Title: Umod Uromodulin, Rattus norvegicus [P27590]

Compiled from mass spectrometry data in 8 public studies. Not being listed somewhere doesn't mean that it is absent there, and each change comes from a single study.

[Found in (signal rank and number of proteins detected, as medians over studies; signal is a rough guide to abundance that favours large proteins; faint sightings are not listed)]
- urine  no. 11 of 1900 (1 study)
- kidney  no. 1100 of 4000 (6 studies, 600 to 1700)
- kidney tubules  no. 1500 of 5900 (1 study)
- glomerulus  no. 2700 of 6200 (1 study)

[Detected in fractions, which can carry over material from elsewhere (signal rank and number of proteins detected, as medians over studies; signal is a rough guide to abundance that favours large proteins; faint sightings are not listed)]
- urine, extracellular vesicles  no. 3 of 410 (1 study)

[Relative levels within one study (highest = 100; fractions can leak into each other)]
- kidney 100

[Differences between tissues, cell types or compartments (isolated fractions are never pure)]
- Rattus norvegicus | kidney vs lung | quantified only in kidney (n=8, technical repeats)
- Rattus norvegicus | tubules vs glomeruli, after ex vivo perifusion | 2.8-fold higher (n=3)
- Rattus norvegicus | lung vs kidney | quantified only in kidney (n=4)
- Rattus norvegicus | testis vs kidney | quantified only in kidney (n=4)